Small molecules identified in the outer wall of the mouse left ventricle (uninfected controls)

This tissue came from uninfected control mice in a study of chronic Chagas disease, a cardiomyopathy caused by persistent Trypanosoma cruzi infection. Each left ventricle was divided into inner and outer layers of the wall; this page describes the outer layer. Extraction used aqueous methanol followed by dichloromethane–methanol, and compounds were identified by C8 liquid chromatography with tandem mass spectrometry in both ion polarities.

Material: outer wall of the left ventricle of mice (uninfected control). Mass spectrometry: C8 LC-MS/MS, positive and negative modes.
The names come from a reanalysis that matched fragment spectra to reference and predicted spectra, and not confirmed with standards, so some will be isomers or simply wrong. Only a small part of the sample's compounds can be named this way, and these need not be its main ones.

Arginine; Glutamine; Pantothenic acid; Spermine; Taurine; Tryptophan.

The identified compounds are polar metabolites common to heart muscle: taurine, the amino acids arginine, glutamine and tryptophan, the polyamine spermine, and pantothenic acid, the vitamin from which coenzyme A is made. The list rests on library matching of fragment spectra, so it is short and omits most major metabolites.